At1g09870, Multiple inositol polyphosphate phosphatase 1, Arabidopsis thaliana

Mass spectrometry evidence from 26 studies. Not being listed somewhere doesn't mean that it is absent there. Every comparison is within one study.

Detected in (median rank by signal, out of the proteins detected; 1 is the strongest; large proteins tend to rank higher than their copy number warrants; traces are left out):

- embryo — rank 430 of 1900 (1 study)
- seed — rank 1600 of 7800 (1 study)
- mature pollen — rank 1200 of 3700 (1 study)
- cell suspension culture — rank 1600 of 4800 (1 study)
- dry seed — rank 1400 of 2800 (1 study)
- leaf — rank 1900 of 4300 (1 study)
- seedling — rank 2300 of 5000 (7 studies, 1300 to 3900)
- root — rank 2700 of 6600 (3 studies, 2500 to 2800)
- leaf epidermis (Arabidopsis thaliana with Fusarium graminearum) — rank 2100 of 3600 (1 study)
- leaf epidermis — rank 2200 of 3700 (1 study)
- cultured cells — rank 2700 of 5100 (2 studies, 2300 to 3000)
- whole plant — rank 2700 of 4800 (4 studies, 1800 to 3200)
- shoot — rank 3000 of 6100 (2 studies, 2400 to 3700)

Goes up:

- seedlings of Arabidopsis thaliana Col-0 | 150 mM NaCl for 2 days vs untreated, in Col-0 | quantified only in Col-0 salt (n=3)

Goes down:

- Arabidopsis thaliana Col-0 plants | carbon starvation vs control with carbon | 1.7-fold (n=4)

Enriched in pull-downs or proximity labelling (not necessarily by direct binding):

- roots of 3-week-old Arabidopsis thaliana seedlings | 5PCP-InsP5 bead pull-down vs control beads | quantified only in InsP7 analog beads (n=2)
- streptavidin pull-downs from 7-day-old Arabidopsis thaliana seedlings expressing TurboID-Venus-ROP6 vs streptavidin pull-downs from 7-day-old Arabidopsis thaliana seedlings expressing TurboID-YFP | TurboID-ROP6 pull-down vs TurboID-YFP alone, both mock-treated | 6-fold (n=3)
- shoots of 3-week-old Arabidopsis thaliana seedlings | 5PCP-InsP5 bead pull-down vs control beads | quantified only in InsP7 analog beads (n=2)